# Proteus mirabilis Transcription antitermination protein NusB (nusB) [B4EU20]

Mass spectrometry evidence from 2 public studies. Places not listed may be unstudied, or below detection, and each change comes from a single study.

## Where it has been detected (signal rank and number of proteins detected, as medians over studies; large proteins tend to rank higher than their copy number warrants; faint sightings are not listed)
  cultured cells: no. 320 of 1700 (1 study)
  biofilm (Proteus mirabilis with Escherichia coli with Enterococcus faecalis): no. 990 of 5700 (1 study)
  biofilm (Proteus mirabilis with Escherichia coli): no. 1000 of 5300 (1 study)
  biofilm (Proteus mirabilis with Enterococcus faecalis): no. 1000 of 5000 (1 study)